flgC Flagellar basal-body rod protein FlgC in Bacillus subtilis

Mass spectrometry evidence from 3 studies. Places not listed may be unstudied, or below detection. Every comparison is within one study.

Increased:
Bacillus subtilis cultures grown in LB medium at 37 °C | 60 min at 54 °C vs before heat shock, wild type | quantified only in WT 60 min (n=3)

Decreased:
Bacillus subtilis PY79 cells with stop codons in rsbRA and rsbS and deletion of other stressosome components | 3% ethanol (60 min) vs untreated, in rsbRA/rsbS stop-codon strain | quantified only in Stop untreated (n=3)
pellicle biofilm of Bacillus subtilis NCIB 3610 | 20 h vs 8 h of biofilm growth | 8.4x (n=3)